## EFNB1, Ephrin-B1, Macaca mulatta

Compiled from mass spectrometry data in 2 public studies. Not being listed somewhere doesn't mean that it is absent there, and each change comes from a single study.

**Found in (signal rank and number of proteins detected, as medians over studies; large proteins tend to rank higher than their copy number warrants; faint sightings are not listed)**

• lung — #3000 of 6200 (1 study)
• fallopian tube — #3500 of 6400 (1 study)
• skin of back — #3400 of 5300 (1 study)
• stomach — #4200 of 6600 (1 study)
• cecum — #4400 of 6500 (1 study)

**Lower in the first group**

• gestation day 110 vs day 85, in albumin-depleted amniotic fluid from pregnant rhesus macaques: 1.4× (n=7)
• gestation day 135 vs day 85, in albumin-depleted amniotic fluid from pregnant rhesus macaques: 1.5× (n=7)